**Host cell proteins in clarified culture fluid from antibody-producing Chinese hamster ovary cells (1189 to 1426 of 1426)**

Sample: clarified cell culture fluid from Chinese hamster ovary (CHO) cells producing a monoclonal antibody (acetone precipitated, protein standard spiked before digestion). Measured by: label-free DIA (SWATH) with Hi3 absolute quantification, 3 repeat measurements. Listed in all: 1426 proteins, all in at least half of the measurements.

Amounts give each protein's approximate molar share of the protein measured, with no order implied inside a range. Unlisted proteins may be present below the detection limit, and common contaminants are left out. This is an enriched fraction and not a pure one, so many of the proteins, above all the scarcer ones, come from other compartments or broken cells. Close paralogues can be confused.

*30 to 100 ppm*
symbol	name
Abhd14a	Protein ABHD14A
Acat1	Acetyl-CoA acetyltransferase, mitochondrial
Actl6a	Actin-like protein 6A
Adal	N6-Methyl-AMP deaminase
AGO2	Protein argonaute-2
Angptl4	Angiopoietin-like 4
Arhgef7	Rho guanine nucleotide exchange factor
Aspscr1	Tether containing UBX domain for GLUT4
Atg3	Ubiquitin-like-conjugating enzyme ATG3
B3gnt2	Hexosyltransferase
Bid	BH3-interacting domain death agonist
Camk1	calcium/calmodulin-dependent protein kinase
Cc2d1b	Coiled-coil and C2 domain-containing protein 1B
Ccdc124	Coiled-coil domain containing 124
Ccdc93	Coiled-coil domain-containing protein 93
Coasy	Bifunctional coenzyme A synthase
Cops7a	COP9 signalosome complex subunit 7a
Cstf3	Cleavage stimulation factor subunit 3
Cul2	Cullin-2
CUNH12orf57	Protein C10
Dclk1	Doublecortin-like kinase 1
Dctn6	Dynactin subunit 6
Dhps	Deoxyhypusine synthase
Dld	Dihydrolipoyl dehydrogenase
Dnajc10	DnaJ homolog subfamily C member 10
Dnajc17	DnaJ homolog subfamily C member 17
Dpcd	Protein DPCD
Eif1ad	Probable RNA-binding protein EIF1AD
Eif3m	Eukaryotic translation initiation factor 3 subunit M
Eloc	Elongin-C
Eps8	Epidermal growth factor receptor kinase substrate 8
Ero1b	ERO1-like protein beta
Fat1	FAT atypical cadherin 1
G3HCN2	
Ggct	Gamma-glutamylcyclotransferase
Gins3	DNA replication complex GINS protein PSF3
Golim4	Golgi integral membrane protein 4
Gorab	RAB6-interacting golgin
Gtf2f2	General transcription factor IIF subunit 2
H671_1g3186	Pre-mRNA-splicing factor SPF27
H671_2g6290	Aflatoxin B1 aldehyde reductase member 2
H671_4g13040	Eukaryotic translation initiation factor 4H
Hmox1	Heme oxygenase
Hmox2	Heme oxygenase
Hspb8	Heat shock protein beta-8
I79_000180	Myosin-Ie
I79_000592	Peripheral plasma membrane protein CASK
I79_001087	Notchless protein-like 1
I79_001451	DCC-interacting protein 13-alpha
I79_001478	Stromelysin-2
I79_001884	FAS-associated factor 1
I79_002163	Poly(A)-specific ribonuclease PARN
I79_002177	calcium/calmodulin-dependent protein kinase
I79_002368	BAR/IMD domain-containing adapter protein 2
I79_002967	E3 ubiquitin-protein ligase HECTD3
I79_003190	VWFA and cache domain-containing protein 1
I79_003367	6-phosphofructo-2-kinase/fructose-2,6-bisphosphatase 2
I79_003675	Myotubularin-related protein 9
I79_003770	Microtubule-associated protein 1A
I79_003942	Protein PRRC1
I79_004052	Enhancer of rudimentary homolog
I79_004174	YTH domain-containing family protein
I79_004269	Serine/threonine-protein phosphatase
I79_004313	Vacuolar protein sorting-associated protein 33A
I79_004314	CAP-Gly domain-containing linker protein 1
I79_004315	CAP-Gly domain-containing linker protein 1
I79_004459	NF-kappa-B inhibitor-like protein 2
I79_004696	Kinesin light chain
I79_004757	Complement C1q tumor necrosis factor-related protein 1
I79_005151	BRISC and BRCA1-A complex member 1
I79_005175	Epidermal growth factor receptor substrate 15-like 1
I79_005199	Sec1 family domain-containing protein 1
I79_005739	Sushi repeat-containing protein SRPX2
I79_005744	Cleavage stimulation factor 64 kDa subunit
I79_005946	Interleukin-1 receptor-like 1
I79_006430	E3 ubiquitin-protein ligase HUWE1
I79_006673	Nck-associated protein 1
I79_006726	Protein quaking
I79_006736	Plastin-2
I79_007064	F-actin-capping protein subunit alpha
I79_007088	Ubiquitin carboxyl-terminal hydrolase
I79_007259	Huntingtin-interacting protein 1
I79_007287	Mitochondrial fission 1 protein
I79_007624	non-specific serine/threonine protein kinase
I79_007675	GTP-binding protein Rheb
I79_007764	C-jun-amino-terminal kinase-interacting protein 4
I79_007947	Hydroxyacylglutathione hydrolase, mitochondrial
I79_008099	tRNA (cytosine(34)-C(5))-methyltransferase
I79_008171	Hepatoma-derived growth factor-related protein 2
I79_008195	protein-tyrosine-phosphatase
I79_009214	DNA-directed RNA polymerases I, II, and III subunit RPABC1
I79_009270	Splicing factor 3A subunit 2
I79_009453	Clathrin interactor 1
I79_009486	Sorting nexin
I79_010104	DNA replication complex GINS protein SLD5
I79_010118	Eukaryotic translation initiation factor 5B
I79_010881	Ubiquitin-conjugating enzyme E2 Z
I79_011173	Ankycorbin
I79_011224	Myc box-dependent-interacting protein 1
I79_011259	Insulin-like growth factor 2 mRNA-binding protein 2
I79_011279	Coiled-coil domain-containing protein 72
I79_011288	SWI/SNF complex subunit SMARCC1
I79_011613	Glycylpeptide N-tetradecanoyltransferase
I79_011669	Mitochondrial import receptor subunit TOM34
I79_011702	DnaJ homolog subfamily C member 7
I79_012097	Tubulin beta-6 chain
I79_012243	LIM domain only protein 7
I79_012288	RNA-binding protein 25
I79_012300	Acyl-coenzyme A thioesterase 2, mitochondrial
I79_012731	BAT2 domain-containing protein 1
I79_012784	Tubulin-folding cofactor B
I79_012943	Ribosomal protein
I79_013167	Guanine nucleotide-binding protein-like 1
I79_013391	(Lyso)-N-acylphosphatidylethanolamine lipase
I79_013410	Apoptotic chromatin condensation inducer in the nucleus
I79_013474	ATP synthase subunit beta
I79_014020	Nucleosome assembly protein 1-like 1
I79_014103	Epsilon-sarcoglycan
I79_014356	Phosphoribosyl pyrophosphate synthetase-associated protein 1
I79_014418	Cyclic AMP-dependent transcription factor ATF-6 alpha
I79_014633	F-box only protein 6
I79_014789	Niban-like protein 1
I79_014912	2-(3-amino-3-carboxypropyl)histidine synthase subunit 1
I79_014984	Squamous cell carcinoma antigen recognized by T-cells 3
I79_015497	Exostosin-2
I79_015748	NFU1 iron-sulfur cluster scaffold homolog, mitochondrial
I79_016148	Eukaryotic translation initiation factor 4 gamma 2
I79_016735	UBX domain-containing protein 1
I79_016946	Myosin-VI
I79_016947	Unconventional myosin-VI
I79_016963	Protocadherin-7
I79_017016	Epoxide hydrolase 1
I79_017087	TBC1 domain family member 10A
I79_017470	Selenocysteine lyase
I79_017601	Dr1-associated corepressor
I79_017609	EGF-containing fibulin-like extracellular matrix protein 2
I79_017700	Transcription intermediary factor 1-beta
I79_017750	Plexin-B2
I79_018184	Agrin
I79_018323	AN1-type zinc finger protein 1
I79_018541	TRIO and F-actin-binding protein
I79_018681	Mth938 domain-containing protein
I79_018836	Pleckstrin homology-like domain family B member 1
I79_018841	Septin-7
I79_018911	Early endosome antigen 1
I79_019266	Sulfhydryl oxidase
I79_019430	Focal adhesion kinase 1
I79_019597	Lysyl oxidase homolog
I79_019612	Dynactin subunit 1
I79_019962	Wiskott-Aldrich syndrome protein family member
I79_020092	Protein DDI1-like 2
I79_020097	E3 ubiquitin-protein ligase CBL
I79_021041	NF-kappa-B essential modulator
I79_021058	Protein phosphatase 1A
I79_021166	Syntaxin-7
I79_021406	DnaJ-like subfamily A member 1
I79_021774	Nuclear pore complex protein Nup214
I79_021853	Pre-mRNA-processing factor 40 homolog A
I79_022042	Arf-GAP domain and FG repeats-containing protein 1
I79_022197	Laminin subunit alpha-2
I79_022214	Cleavage and polyadenylation specificity factor subunit 7
I79_022274	Uncharacterized protein C1orf50-like
I79_022524	Flap endonuclease 1
I79_022531	MAM domain-containing protein 2
I79_022666	Antigen KI-67
I79_022697	Protein unc-45-like A
I79_022715	Sjoegren syndrome nuclear autoantigen 1-like
I79_023268	Disintegrin and metalloproteinase domain-containing protein 17
I79_023340	Amino acid transporter heavy chain SLC3A2
I79_023377	Ubiquitin-protein ligase E3C
I79_023811	Beta-arrestin-1
I79_023826	Structural maintenance of chromosomes protein 3
I79_023832	Leucine-rich repeat flightless-interacting protein 1
I79_023986	Nuclear fragile X mental retardation-interacting protein 2
I79_024686	carnosine N-methyltransferase
I79_025002	Ubiquitin-associated and SH3 domain-containing protein B
I79_025096	PDZ and LIM domain protein 5
I79_025179	Diphthine synthase
I79_025282	Bifunctional 3'-phosphoadenosine 5'-phosphosulfate synthetase 1
I79_025399	alpha-1,2-Mannosidase
Itm2b	Integral membrane protein 2
Iyd	Iodotyrosine deiodinase 1
Klhdc4	Kelch domain containing 4
LOC100755074	Torsin-1A-interacting protein 1
LOC100767953	Putative RNA-binding protein Luc7-like 2
LOC100769250	Carboxylic ester hydrolase
LOC100773531	NADH-cytochrome b5 reductase
MAP2K1	Dual specificity mitogen-activated protein kinase kinase 1
Mcm4	DNA replication licensing factor MCM4
Mcm5	DNA replication licensing factor MCM5
Mdc1	Mediator of DNA damage checkpoint protein 1
Mgat5	alpha-1,6-mannosyl-glycoprotein 6-beta-N-acetylglucosaminyltransferase
Nagk	N-acetyl-D-glucosamine kinase
Naglu	Alpha-N-acetylglucosaminidase
Nek7	NEK6-subfamily protein kinase
Nhlrc3	NHL repeat-containing protein 3
Niban1	Niban apoptosis regulator 1
Nln	Neurolysin, mitochondrial
Nudt9	ADP-ribose pyrophosphatase, mitochondrial
Opa1	Dynamin-like GTPase OPA1, mitochondrial
Os9	Endoplasmic reticulum lectin
Parp3	Poly [ADP-ribose] polymerase
Plcd1	Phosphoinositide phospholipase C
Poglut2	KDEL motif-containing protein 1
Polr2h	DNA-directed RNA polymerases I, II, and III subunit RPABC3
Ppp1r18	Phostensin
Ppp2r1b	Protein phosphatase 2, regulatory subunit A, beta
Prnp	Major prion protein
Psmg3	Proteasome (prosome, macropain) assembly chaperone 3
Psmg4	Proteasome (prosome, macropain) assembly chaperone 4
Rab5b	small monomeric GTPase
Rbm39	RNA-binding protein 39
Rpl8	Large ribosomal subunit protein uL2
Rps11	Small ribosomal subunit protein uS17
Rps6ka3	non-specific serine/threonine protein kinase
Sephs1	Selenide, water dikinase 1
Setd3	protein-histidine N-methyltransferase
Sf3b4	Splicing factor 3B subunit 4
Sf3b6	Splicing factor 3B subunit 6
Sin3a	Paired amphipathic helix protein Sin3a
Smc1a	Structural maintenance of chromosomes protein
Tollip	Toll-interacting protein
Tom1	Target of Myb protein 1
Trap1	Heat shock protein 75 kDa, mitochondrial
Ttc38	Tetratricopeptide repeat protein 38
Uhrf1	E3 ubiquitin-protein ligase UHRF
Umps	Uridine 5'-monophosphate synthase
Vps26b	VPS26 retromer complex component B
Vps45	Vacuolar protein sorting-associated protein 45
Wdr12	Ribosome biogenesis protein WDR12
Xpot	Exportin-T

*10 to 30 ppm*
gene	protein
Hddc3	Guanosine-3',5'-bis(diphosphate) 3'-pyrophosphohydrolase MESH1
I79_008425	LisH domain and HEAT repeat-containing protein KIAA1468
I79_013779	Ras-related protein R-Ras2
I79_019698	O-phosphoseryl-tRNA(Sec) selenium transferase
LOC100755061	Swi5-dependent recombination DNA repair protein 1 homolog
Nif3l1	NIF3-like protein 1
Sf3b1	Splicing factor 3B subunit 1